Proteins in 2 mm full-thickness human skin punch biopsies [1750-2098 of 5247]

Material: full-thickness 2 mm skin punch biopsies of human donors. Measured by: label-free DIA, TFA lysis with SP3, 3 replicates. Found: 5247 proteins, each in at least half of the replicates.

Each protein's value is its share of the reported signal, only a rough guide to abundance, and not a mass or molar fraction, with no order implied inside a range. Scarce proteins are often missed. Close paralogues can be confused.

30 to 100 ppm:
gene name	protein name
AADAC	Arylacetamide deacetylase
ABCD3	ATP-binding cassette sub-family D member 3
ACAD9	Complex I assembly factor ACAD9, mitochondrial
ACAT2	Acetyl-CoA acetyltransferase, cytosolic
ACOX1	Peroxisomal acyl-coenzyme A oxidase 1
ACTR1B	Beta-centractin
ACY1	Aminoacylase-1
ADI1	Acireductone dioxygenase
ADNP	Activity-dependent neuroprotector homeobox protein
AFM	Afamin
AIP	AH receptor-interacting protein
AOX1	Aldehyde oxidase
AP2A2	AP-2 complex subunit alpha-2
APMAP	Adipocyte plasma membrane-associated protein
ARG1	Arginase-1
ATG2B	Autophagy-related protein 2 homolog B
ATOX1	Copper transport protein ATOX1
ATP2A3	Sarcoplasmic/endoplasmic reticulum calcium ATPase 3
ATP5F1E/ATP5F1EP2	ATP synthase F(1) complex subunit epsilon, mitochondrial
ATP5PF	ATP synthase peripheral stalk subunit F6, mitochondrial
ATP6V1G1	V-type proton ATPase subunit G 1
ATXN2L	Ataxin-2-like protein
BAG3	BAG family molecular chaperone regulator 3
BCAM	Basal cell adhesion molecule
BCAT2	Branched-chain-amino-acid aminotransferase, mitochondrial
BDH1	D-beta-hydroxybutyrate dehydrogenase, mitochondrial
BDH2	Dehydrogenase/reductase SDR family member 6
BRD4	Bromodomain-containing protein 4
BROX	BRO1 domain-containing protein BROX
BTF3L4	Transcription factor BTF3 homolog 4
BZW2	eIF5-mimic protein 1
C1orf198	Uncharacterized protein C1orf198
C1R	Complement C1r subcomponent
C2	Complement C2
C5	Complement C5
C6orf132	Uncharacterized protein C6orf132
C8A	Complement component C8 alpha chain
C8G	Complement component C8 gamma chain
CACNA2D1	Voltage-dependent calcium channel subunit alpha-2/delta-1
CALB2	Calretinin
CAPS	Calcyphosin
CARHSP1	Calcium-regulated heat-stable protein 1
CARS1	Cysteine--tRNA ligase, cytoplasmic
CBX1	Chromobox protein homolog 1
CC2D1B	Coiled-coil and C2 domain-containing protein 1B
CCDC93	Coiled-coil domain-containing protein 93
CD207	C-type lectin domain family 4 member K
CDC73	Parafibromin
CDKN2AIP	CDKN2A-interacting protein
CHID1	Chitinase domain-containing protein 1
CHMP1A	Charged multivesicular body protein 1a
CHMP1B	Charged multivesicular body protein 1b
CHMP2B	Charged multivesicular body protein 2b
CHTOP	Chromatin target of PRMT1 protein
CLPP	ATP-dependent Clp protease proteolytic subunit, mitochondrial
CLPTM1	Putative lipid scramblase CLPTM1
CNBP	CCHC-type zinc finger nucleic acid binding protein
COG2	Conserved oligomeric Golgi complex subunit 2
COL15A1	Collagen alpha-1(XV) chain
COL4A1	Collagen alpha-1(IV) chain
COPS7A	COP9 signalosome complex subunit 7a
COX7C	Cytochrome c oxidase subunit 7C, mitochondrial
CPNE1	Copine-1
CRAT	Carnitine O-acetyltransferase
CREG1	Protein CREG1
CRKL	Crk-like protein
CRYL1	Lambda-crystallin homolog
CSDE1	Cold shock domain-containing protein E1
CSNK2B	Casein kinase II subunit beta
CSTF2	Cleavage stimulation factor subunit 2
CTBP1	C-terminal-binding protein 1
CUL4A	Cullin-4A
CYRIB	CYFIP-related Rac1 interactor B
DCXR	L-xylulose reductase
DDB2	DNA damage-binding protein 2
DDX46	Probable ATP-dependent RNA helicase DDX46
DGKA	Diacylglycerol kinase alpha
DHRS4	Dehydrogenase/reductase SDR family member 4
DHRS7	Dehydrogenase/reductase SDR family member 7
DIABLO	Diablo IAP-binding mitochondrial protein
DIP2B	Disco-interacting protein 2 homolog B
DIS3	Exosome complex exonuclease RRP44
DKC1	H/ACA ribonucleoprotein complex subunit DKC1
DNAJB2	DnaJ homolog subfamily B member 2
EHD1	EH domain-containing protein 1
EIF3B	Eukaryotic translation initiation factor 3 subunit B
EIF3H	Eukaryotic translation initiation factor 3 subunit H
EIF3I	Eukaryotic translation initiation factor 3 subunit I
EIF3K	Eukaryotic translation initiation factor 3 subunit K
ELOC	Elongin-C
ENO2	Gamma-enolase
EPB41	Protein 4.1
EPB41L3	Band 4.1-like protein 3
ERLIN2	Erlin-2
ERP44	Endoplasmic reticulum resident protein 44
ETHE1	Persulfide dioxygenase ETHE1, mitochondrial
F12	Coagulation factor XII
FAF1	FAS-associated factor 1
FAM120A	Constitutive coactivator of PPAR-gamma-like protein 1
FAM162A	Protein FAM162A
FAM83C	Protein FAM83C
FAM98C	Protein FAM98C
FAT2	Protocadherin Fat 2
FEN1	Flap endonuclease 1
FGFBP1	Fibroblast growth factor-binding protein 1
FHL2	Four and a half LIM domains protein 2
FKBP10	Peptidyl-prolyl cis-trans isomerase FKBP10
FKBP2	Peptidyl-prolyl cis-trans isomerase FKBP2
FKBP9	Peptidyl-prolyl cis-trans isomerase FKBP9
FLOT2	Flotillin-2
FRYL	Protein furry homolog-like
GALNT1	Polypeptide N-acetylgalactosaminyltransferase 1
GAMT	Guanidinoacetate N-methyltransferase
GBP1	Guanylate-binding protein 1
GCA	Grancalcin
GCLC	Glutamate--cysteine ligase catalytic subunit
GET3	ATPase GET3
GHITM	Growth hormone-inducible transmembrane protein
GLG1	Golgi apparatus protein 1
GLIPR2	Golgi-associated plant pathogenesis-related protein 1
GNAI1	Guanine nucleotide-binding protein G(i) subunit alpha-1
GNB1	Guanine nucleotide-binding protein G(I)/G(S)/G(T) subunit beta-1
GPD1L	Glycerol-3-phosphate dehydrogenase 1-like protein
GPD2	Glycerol-3-phosphate dehydrogenase, mitochondrial
GPX4	Phospholipid hydroperoxide glutathione peroxidase GPX4
GRB2	Growth factor receptor-bound protein 2
GSPT1	Eukaryotic peptide chain release factor GTP-binding subunit ERF3A
GTF2F1	General transcription factor IIF subunit 1
GTF3C1	General transcription factor 3C polypeptide 1
GTPBP1	GTP-binding protein 1
GUK1	Guanylate kinase
H1-10	Histone H1.10
HAL	Histidine ammonia-lyase
HARS2	Histidine--tRNA ligase, mitochondrial
HBS1L	HBS1-like protein
HDAC1	Histone deacetylase 1
HDGFL2	Hepatoma-derived growth factor-related protein 2
HDHD3	Haloacid dehalogenase-like hydrolase domain-containing protein 3
HIBADH	3-hydroxyisobutyrate dehydrogenase, mitochondrial
HIBCH	3-hydroxyisobutyryl-CoA hydrolase, mitochondrial
HMOX2	Heme oxygenase 2
HPR	Haptoglobin-related protein
HPRT1	Hypoxanthine-guanine phosphoribosyltransferase
HSD17B11	Estradiol 17-beta-dehydrogenase 11
HSDL2	Hydroxysteroid dehydrogenase-like protein 2
HTATIP2	Protein HTATIP2
IFI16	Gamma-interferon-inducible protein 16
IFIT1	Antiviral innate immune response effector IFIT1
IGHV1-2	Immunoglobulin heavy variable 1-2
IGHV1-3	Immunoglobulin heavy variable 1-3
IGLV1-47	Immunoglobulin lambda variable 1-47
IGLV3-16	Immunoglobulin lambda variable 3-16
IGLV8-61	Immunoglobulin lambda variable 8-61
IKBKB	Inhibitor of nuclear factor kappa-B kinase subunit beta
IPO5	Importin-5
IQGAP2	Ras GTPase-activating-like protein IQGAP2
ISOC1	Isochorismatase domain-containing protein 1
ISYNA1	Inositol-3-phosphate synthase 1
ITGA5	Integrin alpha-5
ITGB3	Integrin beta-3
KIFBP	KIF-binding protein
LAMA2	Laminin subunit alpha-2
LAMTOR3	Ragulator complex protein LAMTOR3
LAMTOR5	Ragulator complex protein LAMTOR5
LEMD3	Inner nuclear membrane protein Man1
LHPP	Phospholysine phosphohistidine inorganic pyrophosphate phosphatase
LIN7C	Protein lin-7 homolog C
LMO7	LIM domain only protein 7
LONP1	Lon protease homolog, mitochondrial
LOX	Protein-lysine 6-oxidase
LRRFIP1	Leucine-rich repeat flightless-interacting protein 1
LSM4	U6 snRNA-associated Sm-like protein LSm4
LUC7L2	Putative RNA-binding protein Luc7-like 2
LXN	Latexin
LYN	Tyrosine-protein kinase Lyn
LYPLA2	Acyl-protein thioesterase 2
LYZ	Lysozyme C
MAIP1	m-AAA protease-interacting protein 1, mitochondrial
MALT1	Mucosa-associated lymphoid tissue lymphoma translocation protein 1
MAN2C1	Alpha-mannosidase 2C1
MAOB	Amine oxidase [flavin-containing] B
MAP1B	Microtubule-associated protein 1B
MAP1S	Microtubule-associated protein 1S
MAP2K1	Dual specificity mitogen-activated protein kinase kinase 1
MAP2K3	Dual specificity mitogen-activated protein kinase kinase 3
MAPK13	Mitogen-activated protein kinase 13
MAT2B	Methionine adenosyltransferase 2 subunit beta
MATN2	Matrilin-2
MECP2	Methyl-CpG-binding protein 2
MEN1	Menin
MMP2	72 kDa type IV collagenase
MMS19	MMS19 nucleotide excision repair protein homolog
MTCH2	Mitochondrial carrier homolog 2
MYADM	Myeloid-associated differentiation marker
MYCBP	c-Myc-binding protein
MYDGF	Myeloid-derived growth factor
NANS	N-acetylneuraminate-9-phosphate synthase
NASP	Nuclear autoantigenic sperm protein
NAT10	RNA cytidine acetyltransferase
NDUFA8	NADH dehydrogenase [ubiquinone] 1 alpha subcomplex subunit 8
NDUFS6	NADH dehydrogenase [ubiquinone] iron-sulfur protein 6, mitochondrial
NHERF1	Na(+)/H(+) exchange regulatory cofactor NHE-RF1
NHP2	H/ACA ribonucleoprotein complex subunit 2
NHSL3	NHS-like protein 3
NIBAN1	Protein Niban 1
NIPSNAP1	Protein NipSnap homolog 1
NIPSNAP2	Protein NipSnap homolog 2
NOL7	U3 small nucleolar RNA-associated protein NOL7
NOP56	Nucleolar protein 56
NPC2	NPC intracellular cholesterol transporter 2
NUDT21	Cleavage and polyadenylation specificity factor subunit 5
NUDT5	ADP-sugar pyrophosphatase
NUP98	Nuclear pore complex protein Nup98-Nup96
ONECUT1	Hepatocyte nuclear factor 6
OSBPL8	Oxysterol-binding protein-related protein 8
PABPN1	Polyadenylate-binding protein 2
PAK2	Serine/threonine-protein kinase PAK 2
PALLD	Palladin
PARP1	Poly [ADP-ribose] polymerase 1
PARVA	Alpha-parvin
PCBD1	Pterin-4-alpha-carbinolamine dehydratase
PCIF1	mRNA (2'-O-methyladenosine-N(6)-)-methyltransferase
PCK2	Phosphoenolpyruvate carboxykinase [GTP], mitochondrial
PCNA	Proliferating cell nuclear antigen
PCYT1A	Choline-phosphate cytidylyltransferase A
PDGFRL	Platelet-derived growth factor receptor-like protein
PDLIM7	PDZ and LIM domain protein 7
PECAM1	Platelet endothelial cell adhesion molecule
PEPD	Xaa-Pro dipeptidase
PFDN2	Prefoldin subunit 2
PFDN5	Prefoldin subunit 5
PFKM	ATP-dependent 6-phosphofructokinase, muscle type
PGM3	Phosphoacetylglucosamine mutase
PICALM	Phosphatidylinositol-binding clathrin assembly protein
PIH1D1	PIH1 domain-containing protein 1
PITRM1	Presequence protease, mitochondrial
PLGRKT	Plasminogen receptor (KT)
PLVAP	Plasmalemma vesicle-associated protein
PON1	Serum paraoxonase/arylesterase 1
PPAN	Suppressor of SWI4 1 homolog
PPIL3	Peptidyl-prolyl cis-trans isomerase-like 3
PPP2CA	Serine/threonine-protein phosphatase 2A catalytic subunit alpha isoform
PRKACA	cAMP-dependent protein kinase catalytic subunit alpha
PRKRA	Interferon-inducible double-stranded RNA-dependent protein kinase activator A
PRMT1	Protein arginine N-methyltransferase 1
PRPSAP1	Phosphoribosyl pyrophosphate synthase-associated protein 1
PSMB9	Proteasome subunit beta type-9
PSMD12	26S proteasome non-ATPase regulatory subunit 12
PSMD6	26S proteasome non-ATPase regulatory subunit 6
PSMD7	26S proteasome non-ATPase regulatory subunit 7
PSMD9	26S proteasome non-ATPase regulatory subunit 9
PSMF1	Proteasome inhibitor PI31 subunit
PTGS1	Prostaglandin G/H synthase 1
PTPRF	Receptor-type tyrosine-protein phosphatase F
PTPRZ1	Receptor-type tyrosine-protein phosphatase zeta
RAB4A	Ras-related protein Rab-4A
RABL6	Rab-like protein 6
RAP2B	Ras-related protein Rap-2b
RCN2	Reticulocalbin-2
RCN3	Reticulocalbin-3
RDX	Radixin
RECQL	ATP-dependent DNA helicase Q1
REL	Proto-oncogene c-Rel
REXO2	Oligoribonuclease, mitochondrial
RGS10	Regulator of G-protein signaling 10
RHOC	Rho-related GTP-binding protein RhoC
RNPEP	Aminopeptidase B
RPA3	Replication protein A 14 kDa subunit
RPL37	Large ribosomal subunit protein eL37
RPL37A	Large ribosomal subunit protein eL43
RPS6KA3	Ribosomal protein S6 kinase alpha-3
RPTN	Repetin
RSL1D1	Ribosomal L1 domain-containing protein 1
RTRAF	RNA transcription, translation and transport factor protein
RUFY1	RUN and FYVE domain-containing protein 1
SAP18	Histone deacetylase complex subunit SAP18
SARG	Specifically androgen-regulated gene protein
SARS2	Serine--tRNA ligase, mitochondrial
SCAMP2	Secretory carrier-associated membrane protein 2
SDR16C5	Epidermal retinol dehydrogenase 2
SEC13	Protein SEC13 homolog
SEC31A	Protein transport protein Sec31A
SELENOM	Selenoprotein M
SEPTIN10	Septin-10
SERPINA4	Kallistatin
SERPINB3	Serpin B3
SERPINB7	Serpin B7
SF3A1	Splicing factor 3A subunit 1
SFXN1	Sideroflexin-1
SGCB	Beta-sarcoglycan
SH3GLB1	Endophilin-B1
SH3PXD2B	SH3 and PX domain-containing protein 2B
SHTN1	Shootin-1
SKIC2	Superkiller complex protein 2
SLC25A10	Mitochondrial dicarboxylate carrier
SLC2A1	Solute carrier family 2, facilitated glucose transporter member 1
SMARCA2	SWI/SNF-related matrix-associated actin-dependent regulator of chromatin subfamily A member 2
SNCA	Alpha-synuclein
SNRPA1	U2 small nuclear ribonucleoprotein A'
SNRPC	U1 small nuclear ribonucleoprotein C
SNX4	Sorting nexin-4
SNX9	Sorting nexin-9
SORBS3	Vinexin
SRC	Proto-oncogene tyrosine-protein kinase Src
SRPX	Sushi repeat-containing protein SRPX
SRSF10	Serine/arginine-rich splicing factor 10
SRSF11	Serine/arginine-rich splicing factor 11
SSH3	Protein phosphatase Slingshot homolog 3
STAT1	Signal transducer and activator of transcription 1-alpha/beta
STAT3	Signal transducer and activator of transcription 3
STAU1	Double-stranded RNA-binding protein Staufen homolog 1
STOML2	Stomatin-like protein 2, mitochondrial
STRAP	Serine-threonine kinase receptor-associated protein
STT3A	Dolichyl-diphosphooligosaccharide--protein glycosyltransferase subunit STT3A
TANC1	Protein TANC1
TAOK3	Serine/threonine-protein kinase TAO3
TAPBP	Tapasin
TFAM	Transcription factor A, mitochondrial
TGM1	Protein-glutamine gamma-glutamyltransferase K
THBD	Thrombomodulin
TLN2	Talin-2
TMED3	Transmembrane emp24 domain-containing protein 3
TMEM30A	Cell cycle control protein 50A
TNC	Tenascin
TOM1	Target of Myb1 membrane trafficking protein
TOMM70	Mitochondrial import receptor subunit TOM70
TRPM4	Transient receptor potential cation channel subfamily M member 4
TSNAX	Translin-associated protein X
TTLL12	Tubulin--tyrosine ligase-like protein 12
U2AF2	Splicing factor U2AF 65 kDa subunit
UBE2I	SUMO-conjugating enzyme UBC9
UBE2O	(E3-independent) E2 ubiquitin-conjugating enzyme
UBQLN4	Ubiquilin-4
UBTF	Nucleolar transcription factor 1
UBXN6	UBX domain-containing protein 6
UCHL1	Ubiquitin carboxyl-terminal hydrolase isozyme L1
UCHL3	Ubiquitin carboxyl-terminal hydrolase isozyme L3
UFD1	Ubiquitin recognition factor in ER-associated degradation protein 1
UGGT1	UDP-glucose:glycoprotein glucosyltransferase 1
USP10	Ubiquitin carboxyl-terminal hydrolase 10
USP47	Ubiquitin carboxyl-terminal hydrolase 47
VARS1	Valine--tRNA ligase
VPS52	Vacuolar protein sorting-associated protein 52 homolog
WASF2	Actin-binding protein WASF2
WBP2	WW domain-binding protein 2
XPO5	Exportin-5
YTHDF3	YTH domain-containing family protein 3
YY1	Transcriptional repressor protein YY1
ZNF207	BUB3-interacting and GLEBS motif-containing protein ZNF207